## EMIHUDRAFT_413815 Flavin-containing monooxygenase in Emiliania huxleyi

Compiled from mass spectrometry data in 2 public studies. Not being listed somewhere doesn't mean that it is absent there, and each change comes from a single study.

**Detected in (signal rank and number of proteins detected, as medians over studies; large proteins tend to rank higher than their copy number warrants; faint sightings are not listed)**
- cultured cells; no. 300 of 2300 (2 studies, 250 to 350)

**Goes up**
- 10 ng/ml HHQ vs DMSO vehicle control — axenic Emiliania huxleyi CCMP2090 cultures — 2x (n=4)
- 100 ng/ml HHQ vs DMSO vehicle control — axenic Emiliania huxleyi CCMP2090 cultures — 3x (n=4)